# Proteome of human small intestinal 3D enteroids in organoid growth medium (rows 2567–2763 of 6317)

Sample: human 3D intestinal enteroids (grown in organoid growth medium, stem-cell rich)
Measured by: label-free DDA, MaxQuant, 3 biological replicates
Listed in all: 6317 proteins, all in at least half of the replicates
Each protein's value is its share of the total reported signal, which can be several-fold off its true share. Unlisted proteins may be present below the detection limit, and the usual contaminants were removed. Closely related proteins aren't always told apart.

| rank | gene | abundance (ppm) |
| --- | --- | --- |
| 2567 | CCDC124 | 30 |
| 2568 | KDM3B | 30 |
| 2569 | CPSF3 | 30 |
| 2570 | CHMP2B | 30 |
| 2571 | AHCYL2 | 30 |
| 2572 | FIP1L1 | 30 |
| 2573 | NEK9 | 30 |
| 2574 | CCDC25 | 30 |
| 2575 | CD47 | 30 |
| 2576 | MRPL17 | 30 |
| 2577 | YES1 | 30 |
| 2578 | MLYCD | 30 |
| 2579 | PBDC1 | 30 |
| 2580 | NECTIN2 | 30 |
| 2581 | CDK18 | 30 |
| 2582 | GCA | 30 |
| 2583 | MANBA | 30 |
| 2584 | RFC1 | 30 |
| 2585 | TMEM256 | 30 |
| 2586 | SPTBN2 | 30 |
| 2587 | GTPBP1 | 30 |
| 2588 | GALNT7 | 30 |
| 2589 | HTRA2 | 30 |
| 2590 | ATP5F1D | 30 |
| 2591 | GATA6 | 30 |
| 2592 | DDX54 | 30 |
| 2593 | SIL1 | 30 |
| 2594 | TFCP2 | 30 |
| 2595 | GM2A | 29 |
| 2596 | CLIC3 | 29 |
| 2597 | PPP1R13L | 29 |
| 2598 | RALA | 29 |
| 2599 | EPN1 | 29 |
| 2600 | POLD2 | 29 |
| 2601 | MPV17 | 29 |
| 2602 | POP1 | 29 |
| 2603 | PLGRKT | 29 |
| 2604 | AKAP1 | 29 |
| 2605 | EPS15 | 29 |
| 2606 | USP47 | 29 |
| 2607 | AMT | 29 |
| 2608 | NTPCR | 29 |
| 2609 | NDUFB3 | 29 |
| 2610 | MTHFD2 | 29 |
| 2611 | ALG5 | 29 |
| 2612 | GGCX | 29 |
| 2613 | SMARCD2 | 29 |
| 2614 | PLPP2 | 29 |
| 2615 | GALNT4 | 29 |
| 2616 | AHCTF1 | 29 |
| 2617 | LARP7 | 29 |
| 2618 | NENF | 29 |
| 2619 | TRIM47 | 29 |
| 2620 | PRPSAP1 | 29 |
| 2621 | MICU2 | 29 |
| 2622 | OS9 | 29 |
| 2623 | PLSCR1 | 29 |
| 2624 | RRM2 | 29 |
| 2625 | VPS51 | 29 |
| 2626 | GSDMB | 29 |
| 2627 | PTPN23 | 29 |
| 2628 | RABL6 | 29 |
| 2629 | GSK3A | 29 |
| 2630 | MRPL43 | 29 |
| 2631 | PTPN12 | 29 |
| 2632 | ALG2 | 29 |
| 2633 | UQCR10 | 29 |
| 2634 | CIAO1 | 29 |
| 2635 | DERL1 | 29 |
| 2636 | SMPD4 | 29 |
| 2637 | ACBD5 | 29 |
| 2638 | TXN2 | 29 |
| 2639 | RUFY1 | 29 |
| 2640 | CBR3 | 29 |
| 2641 | TIA1 | 29 |
| 2642 | VWA5A | 29 |
| 2643 | LZIC | 29 |
| 2644 | PIP4K2C | 28 |
| 2645 | ACP6 | 28 |
| 2646 | ARL8A | 28 |
| 2647 | DDX50 | 28 |
| 2648 | PANK4 | 28 |
| 2649 | MRPS10 | 28 |
| 2650 | MET | 28 |
| 2651 | UBAC2 | 28 |
| 2652 | BIRC6 | 28 |
| 2653 | APBB2 | 28 |
| 2654 | C8orf82 | 28 |
| 2655 | PPIF | 28 |
| 2656 | ARFGEF3 | 28 |
| 2657 | PM20D2 | 28 |
| 2658 | UBXN6 | 28 |
| 2659 | NME3 | 28 |
| 2660 | CLASP2 | 28 |
| 2661 | CLPX | 28 |
| 2662 | PRKCI | 28 |
| 2663 | PSMD9 | 28 |
| 2664 | DPP9 | 28 |
| 2665 | RBM10 | 28 |
| 2666 | BCS1L | 28 |
| 2667 | CD276 | 28 |
| 2668 | PLCD3 | 28 |
| 2669 | DHRS11 | 28 |
| 2670 | NADSYN1 | 28 |
| 2671 | SELENOF | 28 |
| 2672 | MRPL13 | 28 |
| 2673 | VPS45 | 28 |
| 2674 | ATP2A3 | 28 |
| 2675 | CD63 | 28 |
| 2676 | DEGS2 | 28 |
| 2677 | FN1 | 28 |
| 2678 | AVL9 | 28 |
| 2679 | MRPL3 | 28 |
| 2680 | DCAF7 | 28 |
| 2681 | NEDD8-MDP1 | 28 |
| 2682 | ZC3H14 | 28 |
| 2683 | PI4K2A | 28 |
| 2684 | PRKCA | 28 |
| 2685 | MRPL19 | 28 |
| 2686 | ALCAM | 28 |
| 2687 | ACTR10 | 28 |
| 2688 | PDF | 28 |
| 2689 | MAPK13 | 28 |
| 2690 | WDR18 | 28 |
| 2691 | FA2H | 28 |
| 2692 | ELMO3 | 27 |
| 2693 | XPC | 27 |
| 2694 | S100P | 27 |
| 2695 | AGAP1 | 27 |
| 2696 | SMAD4 | 27 |
| 2697 | MRPL47 | 27 |
| 2698 | PNO1 | 27 |
| 2699 | IER3IP1 | 27 |
| 2700 | DCTN4 | 27 |
| 2701 | WASHC2C | 27 |
| 2702 | PUM1 | 27 |
| 2703 | MYLK | 27 |
| 2704 | TRAPPC3 | 27 |
| 2705 | HEATR5B | 27 |
| 2706 | PHKA2 | 27 |
| 2707 | COG2 | 27 |
| 2708 | FAHD2A | 27 |
| 2709 | PPP3R1 | 27 |
| 2710 | ABLIM1 | 27 |
| 2711 | UBQLN2 | 27 |
| 2712 | TLN2 | 27 |
| 2713 | PPP1R2/PPP1R2B | 27 |
| 2714 | MRPL10 | 27 |
| 2715 | PTER | 27 |
| 2716 | FUT2 | 27 |
| 2717 | BRD4 | 27 |
| 2718 | DUT | 27 |
| 2719 | ZZEF1 | 27 |
| 2720 | NDUFV3 | 27 |
| 2721 | LDLR | 27 |
| 2722 | IFT25 | 27 |
| 2723 | GOLIM4 | 27 |
| 2724 | ABCF2 | 27 |
| 2725 | CRIP1 | 27 |
| 2726 | TSPO | 27 |
| 2727 | VMP1 | 27 |
| 2728 | RNMT | 27 |
| 2729 | RIDA | 27 |
| 2730 | LACTB | 27 |
| 2731 | PPP2R5D | 27 |
| 2732 | TMEM165 | 27 |
| 2733 | ARPIN | 27 |
| 2734 | ZC3H15 | 27 |
| 2735 | OGT | 27 |
| 2736 | MACC1 | 27 |
| 2737 | EIF2B1 | 27 |
| 2738 | ABHD6 | 26 |
| 2739 | EMG1 | 26 |
| 2740 | ACTR1B | 26 |
| 2741 | POFUT2 | 26 |
| 2742 | CRTAP | 26 |
| 2743 | GNG10 | 26 |
| 2744 | PROM1 | 26 |
| 2745 | UBE2O | 26 |
| 2746 | CRYBG2 | 26 |
| 2747 | FUT8 | 26 |
| 2748 | HBS1L | 26 |
| 2749 | ARGLU1 | 26 |
| 2750 | TBC1D5 | 26 |
| 2751 | STAT6 | 26 |
| 2752 | MACO1 | 26 |
| 2753 | FAAH | 26 |
| 2754 | FASTKD5 | 26 |
| 2755 | JMJD7 | 26 |
| 2756 | AKR1C1 | 26 |
| 2757 | CYP20A1 | 26 |
| 2758 | UBTF | 26 |
| 2759 | EXOSC5 | 26 |
| 2760 | FANCI | 26 |
| 2761 | SULT2B1 | 26 |
| 2762 | STRBP | 26 |
| 2763 | HECTD3 | 26 |